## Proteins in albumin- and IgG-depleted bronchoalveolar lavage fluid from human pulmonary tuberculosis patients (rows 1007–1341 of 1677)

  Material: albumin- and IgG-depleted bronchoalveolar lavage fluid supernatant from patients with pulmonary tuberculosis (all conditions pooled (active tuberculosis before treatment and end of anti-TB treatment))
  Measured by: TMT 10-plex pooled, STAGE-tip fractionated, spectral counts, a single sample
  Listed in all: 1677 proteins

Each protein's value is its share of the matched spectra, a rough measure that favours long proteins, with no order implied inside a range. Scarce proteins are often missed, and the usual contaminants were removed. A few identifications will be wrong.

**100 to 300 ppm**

| gene | description |
| --- | --- |
| ABCA3 | Phospholipid-transporting ATPase ABCA3 |
| ACAP2 | Arf-GAP with coiled-coil, ANK repeat and PH domain-containing protein 2 |
| ACAT2 | Acetyl-CoA acetyltransferase, cytosolic |
| ACBD3 | Golgi resident protein GCP60 |
| ACIN1 | Apoptotic chromatin condensation inducer in the nucleus |
| ACP2 | Lysosomal acid phosphatase |
| ACP5 | Tartrate-resistant acid phosphatase type 5 |
| ACSL1 | Long-chain-fatty-acid--CoA ligase 1 |
| ACTR1A | Alpha-centractin |
| ADGRF5 | Adhesion G protein-coupled receptor F5 |
| ADIPOQ | Adiponectin |
| ADRM1 | Proteasomal ubiquitin receptor ADRM1 |
| AGER | Advanced glycosylation end product-specific receptor |
| AGR2 | Anterior gradient protein 2 homolog |
| AIF1 | Allograft inflammatory factor 1 |
| AKR1C2 | Aldo-keto reductase family 1 member C2 |
| ANKFY1 | Rabankyrin-5 |
| ANP32B | Acidic leucine-rich nuclear phosphoprotein 32 family member B |
| AP2A1 | AP-2 complex subunit alpha-1 |
| AP3D1 | AP-3 complex subunit delta-1 |
| APBB1IP | Amyloid beta A4 precursor protein-binding family B member 1-interacting protein |
| APOC1 | Apolipoprotein C-I |
| ARG1 | Arginase-1 |
| ARHGAP30 | Rho GTPase-activating protein 30 |
| ARSA | Arylsulfatase A |
| ARSB | Arylsulfatase B |
| ATP1B1 | Sodium/potassium-transporting ATPase subunit beta-1 |
| AXL | Tyrosine-protein kinase receptor UFO |
| B4GALT1 | Beta-1,4-galactosyltransferase 1 |
| BCAM | Basal cell adhesion molecule |
| BCAT1 | Branched-chain-amino-acid aminotransferase, cytosolic |
| BLVRA | Biliverdin reductase A |
| BLVRB | Flavin reductase (NADPH) |
| BPGM | Bisphosphoglycerate mutase |
| C1QB | Complement C1q subcomponent subunit B |
| C1QBP | Complement component 1 Q subcomponent-binding protein, mitochondrial |
| C2CD5 | C2 domain-containing protein 5 |
| C4A | Complement C4-A |
| CACNA2D2 | Voltage-dependent calcium channel subunit alpha-2/delta-2 |
| CADM1 | Cell adhesion molecule 1 |
| CAMK1D | Calcium/calmodulin-dependent protein kinase type 1D |
| CAPRIN1 | Caprin-1 |
| CAV1 | Caveolin-1 |
| CAVIN2 | Caveolae-associated protein 2 |
| CCAR2 | Cell cycle and apoptosis regulator protein 2 |
| CCS | Copper chaperone for superoxide dismutase |
| CD109 | CD109 antigen |
| CD2AP | CD2-associated protein |
| CD36 | Platelet glycoprotein 4 |
| CD81 | CD81 antigen |
| CETN2 | Centrin-2 |
| CFP | Properdin |
| CLC | Galectin-10 |
| CLTA | Clathrin light chain A |
| CMBL | Carboxymethylenebutenolidase homolog |
| COL6A3 | Collagen alpha-3(VI) chain |
| COPS3 | COP9 signalosome complex subunit 3 |
| CORO7 | Coronin-7 |
| CRIP1 | Cysteine-rich protein 1 |
| CSNK2A1 | Casein kinase II subunit alpha |
| CST1 | Cystatin-SN |
| CTSG | Cathepsin G |
| CXCL17 | C-X-C motif chemokine 17 |
| CZIB | CXXC motif containing zinc binding protein |
| DAB2 | Disabled homolog 2 |
| DAG1 | Dystroglycan 1 |
| DCPS | m7GpppX diphosphatase |
| DDAH2 | Putative hydrolase DDAH2 |
| DDI2 | Protein DDI1 homolog 2 |
| DDX3X | ATP-dependent RNA helicase DDX3X |
| DHX9 | ATP-dependent RNA helicase A |
| DNAJA1 | DnaJ homolog subfamily A member 1 |
| DNAJA2 | DnaJ homolog subfamily A member 2 |
| DNAJA4 | DnaJ homolog subfamily A member 4 |
| DNM2 | Dynamin-2 |
| DNPEP | Aspartyl aminopeptidase |
| DPP9 | Dipeptidyl peptidase 9 |
| DPYD | Dihydropyrimidine dehydrogenase [NADP(+)] |
| DSC2 | Desmocollin-2 |
| DYNLL1 | Dynein light chain 1, cytoplasmic |
| ECH1 | Delta(3,5)-Delta(2,4)-dienoyl-CoA isomerase, mitochondrial |
| EHD2 | EH domain-containing protein 2 |
| EIF2S3B | Eukaryotic translation initiation factor 2 subunit 3B |
| EIF3F | Eukaryotic translation initiation factor 3 subunit F |
| EIF3L | Eukaryotic translation initiation factor 3 subunit L |
| EIF4B | Eukaryotic translation initiation factor 4B |
| EIF4E | Eukaryotic translation initiation factor 4E |
| EIF4H | Eukaryotic translation initiation factor 4H |
| ELOB | Elongin-B |
| ENG | Endoglin |
| EPB41L1 | Band 4.1-like protein 1 |
| EPB41L2 | Band 4.1-like protein 2 |
| EPHX2 | Bifunctional epoxide hydrolase 2 |
| EPRS1 | Bifunctional glutamate/proline--tRNA ligase |
| EPS15 | Epidermal growth factor receptor substrate 15 |
| EPS8 | Epidermal growth factor receptor kinase substrate 8 |
| ERAP2 | Endoplasmic reticulum aminopeptidase 2 |
| ERO1A | ERO1-like protein alpha |
| ERP29 | Endoplasmic reticulum resident protein 29 |
| ERP44 | Endoplasmic reticulum resident protein 44 |
| EVL | Ena/VASP-like protein |
| FAM120A | Constitutive coactivator of PPAR-gamma-like protein 1 |
| FASN | Fatty acid synthase |
| FBLN5 | Fibulin-5 |
| FCN3 | Ficolin-3 |
| FMOD | Fibromodulin |
| FNBP1 | Formin-binding protein 1 |
| FSCN1 | Fascin |
| GBP2 | Guanylate-binding protein 2 |
| GET3 | ATPase GET3 |
| GGA2 | ADP-ribosylation factor-binding protein GGA2 |
| GLO1 | Lactoylglutathione lyase |
| GLTP | Glycolipid transfer protein |
| GNA11 | Guanine nucleotide-binding protein subunit alpha-11 |
| GNAI3 | Guanine nucleotide-binding protein G(i) subunit alpha-3 |
| GNG12 | Guanine nucleotide-binding protein G(I)/G(S)/G(O) subunit gamma-12 |
| GPD1L | Glycerol-3-phosphate dehydrogenase 1-like protein |
| GPLD1 | Phosphatidylinositol-glycan-specific phospholipase D |
| GPS1 | COP9 signalosome complex subunit 1 |
| GPX4 | Phospholipid hydroperoxide glutathione peroxidase GPX4 |
| GRHPR | Glyoxylate reductase/hydroxypyruvate reductase |
| GRIPAP1 | GRIP1-associated protein 1 |
| GYG1 | Glycogenin-1 |
| H1-5 | Histone H1.5 |
| HADHA | Trifunctional enzyme subunit alpha, mitochondrial |
| HGFAC | Hepatocyte growth factor activator serine protease |
| HINT1 | Adenosine 5'-monophosphoramidase HINT1 |
| HLA-A | HLA class I histocompatibility antigen, A alpha chain |
| HLA-DPA1 | HLA class II histocompatibility antigen, DP alpha 1 chain |
| HMGB2 | High mobility group protein B2 |
| HNRNPF | Heterogeneous nuclear ribonucleoprotein F |
| HNRNPM | Heterogeneous nuclear ribonucleoprotein M |
| HPR | Haptoglobin-related protein |
| HTATSF1 | 17S U2 SnRNP complex component HTATSF1 |
| IARS1 | Isoleucine--tRNA ligase, cytoplasmic |
| ICAM3 | Intercellular adhesion molecule 3 |
| IDI1 | Isopentenyl-diphosphate Delta-isomerase 1 |
| IDO1 | Indoleamine 2,3-dioxygenase 1 |
| IFT25 | Intraflagellar transport protein 25 homolog |
| IFT27 | Intraflagellar transport protein 27 homolog |
| IGFALS | Insulin-like growth factor-binding protein complex acid labile subunit |
| IGHV1-3 | Immunoglobulin heavy variable 1-3 |
| IGHV3-15 | Immunoglobulin heavy variable 3-15 |
| IGHV3-43D | Immunoglobulin heavy variable 3-43D |
| IGHV3-64D | Immunoglobulin heavy variable 3-64D |
| IGHV5-10-1 | Immunoglobulin heavy variable 5-10-1 |
| IGKV4-1 | Immunoglobulin kappa variable 4-1 |
| IGLV1-47 | Immunoglobulin lambda variable 1-47 |
| IGLV3-19 | Immunoglobulin lambda variable 3-19 |
| IGLV7-46 | Immunoglobulin lambda variable 7-46 |
| IGLV9-49 | Immunoglobulin lambda variable 9-49 |
| IL1RAP | Interleukin-1 receptor accessory protein |
| IMPDH2 | Inosine-5'-monophosphate dehydrogenase 2 |
| ISG15 | Ubiquitin-like protein ISG15 |
| ITPA | Inosine triphosphate pyrophosphatase |
| JAML | Junctional adhesion molecule-like |
| KTN1 | Kinectin |
| LAMP3 | Lysosome-associated membrane glycoprotein 3 |
| LBP | Lipopolysaccharide-binding protein |
| LGMN | Legumain |
| LMAN2 | Vesicular integral-membrane protein VIP36 |
| LMNB1 | Lamin-B1 |
| LRBA | Lipopolysaccharide-responsive and beige-like anchor protein |
| LRRC47 | Leucine-rich repeat-containing protein 47 |
| LYVE1 | Lymphatic vessel endothelial hyaluronic acid receptor 1 |
| MAN1A1 | Mannosyl-oligosaccharide 1,2-alpha-mannosidase IA |
| MAN2C1 | Alpha-mannosidase 2C1 |
| MAP2K1 | Dual specificity mitogen-activated protein kinase kinase 1 |
| MARS1 | Methionine--tRNA ligase, cytoplasmic |
| MIEN1 | Migration and invasion enhancer 1 |
| MINK1 | Misshapen-like kinase 1 |
| MOB1A | MOB kinase activator 1A |
| MPI | Mannose-6-phosphate isomerase |
| MTPN | Myotrophin |
| MUC7 | Mucin-7 |
| MVD | Diphosphomevalonate decarboxylase |
| MYDGF | Myeloid-derived growth factor |
| NAGA | Alpha-N-acetylgalactosaminidase |
| NBL1 | Neuroblastoma suppressor of tumorigenicity 1 |
| NCF4 | Neutrophil cytosol factor 4 |
| NLRC4 | NLR family CARD domain-containing protein 4 |
| NMI | N-myc-interactor |
| NPEPL1 | Probable aminopeptidase NPEPL1 |
| NPL | N-acetylneuraminate lyase |
| NTM | Neurotrimin |
| NUTF2 | Nuclear transport factor 2 |
| OAS2 | 2'-5'-oligoadenylate synthase 2 |
| OAS3 | 2'-5'-oligoadenylate synthase 3 |
| OGN | Mimecan |
| OLFM4 | Olfactomedin-4 |
| OSCP1 | Protein OSCP1 |
| OXSR1 | Serine/threonine-protein kinase OSR1 |
| PAIP1 | Polyadenylate-binding protein-interacting protein 1 |
| PARVG | Gamma-parvin |
| PBDC1 | Protein PBDC1 |
| PCBD1 | Pterin-4-alpha-carbinolamine dehydratase |
| PCBP2 | Poly(rC)-binding protein 2 |
| PDCD4 | Programmed cell death protein 4 |
| PDCD6 | Programmed cell death protein 6 |
| PDCL3 | Phosducin-like protein 3 |
| PEA15 | Astrocytic phosphoprotein PEA-15 |
| PGC | Gastricsin |
| PGGT1B | Geranylgeranyl transferase type-1 subunit beta |
| PGM2L1 | Glucose 1,6-bisphosphate synthase |
| PICALM | Phosphatidylinositol-binding clathrin assembly protein |
| PIK3IP1 | Phosphoinositide-3-kinase-interacting protein 1 |
| PITHD1 | PITH domain-containing protein 1 |
| PNPO | Pyridoxine-5'-phosphate oxidase |
| POSTN | Periostin |
| PPID | Peptidyl-prolyl cis-trans isomerase D |
| PPM1B | Protein phosphatase 1B |
| PPM1G | Protein phosphatase 1G |
| PPME1 | Protein phosphatase methylesterase 1 |
| PPP1CB | Serine/threonine-protein phosphatase PP1-beta catalytic subunit |
| PPP1R12A | Protein phosphatase 1 regulatory subunit 12A |
| PPP1R2 | Protein phosphatase inhibitor 2 |
| PPP2CA | Serine/threonine-protein phosphatase 2A catalytic subunit alpha isoform |
| PPP6R1 | Serine/threonine-protein phosphatase 6 regulatory subunit 1 |
| PRCP | Lysosomal Pro-X carboxypeptidase |
| PRDX3 | Thioredoxin-dependent peroxide reductase, mitochondrial |
| PRG4 | Proteoglycan 4 |
| PRMT5 | Protein arginine N-methyltransferase 5 |
| PSMB10 | Proteasome subunit beta type-10 |
| PSMB9 | Proteasome subunit beta type-9 |
| PSMC3 | 26S proteasome regulatory subunit 6A |
| PSMC5 | 26S proteasome regulatory subunit 8 |
| PSMD5 | 26S proteasome non-ATPase regulatory subunit 5 |
| PSMD8 | 26S proteasome non-ATPase regulatory subunit 8 |
| PTGDS | Prostaglandin-H2 D-isomerase |
| PTPN12 | Tyrosine-protein phosphatase non-receptor type 12 |
| PTX3 | Pentraxin-related protein PTX3 |
| PURA | Transcriptional activator protein Pur-alpha |
| RAB27B | Ras-related protein Rab-27B |
| RAB3D | Ras-related protein Rab-3D |
| RAB6A | Ras-related protein Rab-6A |
| RAB8B | Ras-related protein Rab-8B |
| RAC2 | Ras-related C3 botulinum toxin substrate 2 |
| RANBP3 | Ran-binding protein 3 |
| RARRES1 | Retinoic acid receptor responder protein 1 |
| RARS1 | Arginine--tRNA ligase, cytoplasmic |
| RBKS | Ribokinase |
| RBM8A | RNA-binding protein 8A |
| RCC2 | Protein RCC2 |
| RCSD1 | CapZ-interacting protein |
| RENBP | N-acylglucosamine 2-epimerase |
| RNASE4 | Ribonuclease 4 |
| RNF213 | E3 ubiquitin-protein ligase RNF213 |
| RO60 | RNA-binding protein RO60 |
| RPL13 | Large ribosomal subunit protein eL13 |
| RPL13A | Large ribosomal subunit protein uL13 |
| RPL14 | Large ribosomal subunit protein eL14 |
| RPL15 | Large ribosomal subunit protein eL15 |
| RPL18A | Large ribosomal subunit protein eL20 |
| RPL21 | Large ribosomal subunit protein eL21 |
| RPL22 | Large ribosomal subunit protein eL22 |
| RPL24 | Large ribosomal subunit protein eL24 |
| RPL27 | Large ribosomal subunit protein eL27 |
| RPL27A | Large ribosomal subunit protein uL15 |
| RPL34 | Large ribosomal subunit protein eL34 |
| RPL35A | Large ribosomal subunit protein eL33 |
| RPL7A | Large ribosomal subunit protein eL8 |
| RPLP2 | Large ribosomal subunit protein P2 |
| RPS16 | Small ribosomal subunit protein uS9 |
| RPS17 | Small ribosomal subunit protein eS17 |
| RPS18 | Small ribosomal subunit protein uS13 |
| RPS19 | Small ribosomal subunit protein eS19 |
| RPS23 | Small ribosomal subunit protein uS12 |
| RPS25 | Small ribosomal subunit protein eS25 |
| RPS28 | Small ribosomal subunit protein eS28 |
| RRAS | Ras-related protein R-Ras |
| RSPH4A | Radial spoke head protein 4 homolog A |
| RSPH9 | Radial spoke head protein 9 homolog |
| RUFY1 | RUN and FYVE domain-containing protein 1 |
| S100A10 | Protein S100-A10 |
| SARG | Specifically androgen-regulated gene protein |
| SCARB2 | Lysosome membrane protein 2 |
| SDCBP | Syntenin-1 |
| SDF4 | 45 kDa calcium-binding protein |
| SEC23A | Protein transport protein Sec23A |
| SEC23B | Protein transport protein Sec23B |
| SELENOP | Selenoprotein P |
| SERPINB5 | Serpin B5 |
| SGSH | N-sulphoglucosamine sulphohydrolase |
| SLC38A10 | Solute carrier family 38 member 10 |
| SLC6A14 | Sodium- and chloride-dependent neutral and basic amino acid transporter B(0+) |
| SMAP | Small acidic protein |
| SMAP2 | Stromal membrane-associated protein 2 |
| SNAP23 | Synaptosomal-associated protein 23 |
| SNX3 | Sorting nexin-3 |
| SORD | Sorbitol dehydrogenase |
| SPAG9 | C-Jun-amino-terminal kinase-interacting protein 4 |
| SPP1 | Osteopontin |
| SRSF1 | Serine/arginine-rich splicing factor 1 |
| SRSF3 | Serine/arginine-rich splicing factor 3 |
| ST6GAL1 | Beta-galactoside alpha-2,6-sialyltransferase 1 |
| ST6GALNAC1 | Alpha-N-acetylgalactosaminide alpha-2,6-sialyltransferase 1 |
| STMN1 | Stathmin |
| SUGT1 | Protein SGT1 homolog |
| TAGLN | Transgelin |
| TATDN1 | Deoxyribonuclease TATDN1 |
| TBC1D13 | TBC1 domain family member 13 |
| TCEAL3 | Transcription elongation factor A protein-like 3 |
| TFF3 | Trefoil factor 3 |
| THEMIS2 | Protein THEMIS2 |
| TIPRL | TIP41-like protein |
| TKFC | Triokinase/FMN cyclase |
| TPD52 | Tumor protein D52 |
| TRAPPC3 | Trafficking protein particle complex subunit 3 |
| TRIM25 | E3 ubiquitin/ISG15 ligase TRIM25 |
| TRIM28 | Transcription intermediary factor 1-beta |
| TSTD1 | Thiosulfate:glutathione sulfurtransferase |
| TTC1 | Tetratricopeptide repeat protein 1 |
| TTLL12 | Tubulin--tyrosine ligase-like protein 12 |
| TUBB2A | Tubulin beta-2A chain |
| TWF1 | Twinfilin-1 |
| TXNDC17 | Thioredoxin domain-containing protein 17 |
| U2AF2 | Splicing factor U2AF 65 kDa subunit |
| UAP1 | UDP-N-acetylhexosamine pyrophosphorylase |
| UBE2D2 | Ubiquitin-conjugating enzyme E2 D2 |
| UBE2K | Ubiquitin-conjugating enzyme E2 K |
| UBE2L3 | Ubiquitin-conjugating enzyme E2 L3 |
| UBE2M | NEDD8-conjugating enzyme Ubc12 |
| UBE4A | Ubiquitin conjugation factor E4 A |
| UCHL3 | Ubiquitin carboxyl-terminal hydrolase isozyme L3 |
| UGDH | UDP-glucose 6-dehydrogenase |
| UGGT1 | UDP-glucose:glycoprotein glucosyltransferase 1 |
| USP7 | Ubiquitin carboxyl-terminal hydrolase 7 |
| VBP1 | Prefoldin subunit 3 |
| VCAN | Versican core protein |
| VNN1 | Pantetheinase |
| VPS4B | Vacuolar protein sorting-associated protein 4B |
| WASHC2A | WASH complex subunit 2A |
| WDR91 | WD repeat-containing protein 91 |
| YBX1 | Y-box-binding protein 1 |
| ZRANB2 | Zinc finger Ran-binding domain-containing protein 2 |